Gallus gallus Phosphatidylinositol 3-kinase catalytic subunit type 3 (PIK3C3)

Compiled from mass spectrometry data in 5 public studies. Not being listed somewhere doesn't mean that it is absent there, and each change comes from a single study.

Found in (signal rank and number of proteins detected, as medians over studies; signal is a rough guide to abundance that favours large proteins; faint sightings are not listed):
- DT40 cells | no. 2700 of 6100 (1 study)
- brain | no. 3300 of 6300 (1 study)
- liver | no. 3600 of 5300 (1 study)
- chondrogenic micromass culture | no. 4000 of 5900 (1 study)

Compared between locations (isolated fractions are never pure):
- Gallus gallus embryo cells; migrasomes (trypsin) vs cell body: 5x higher (n=2)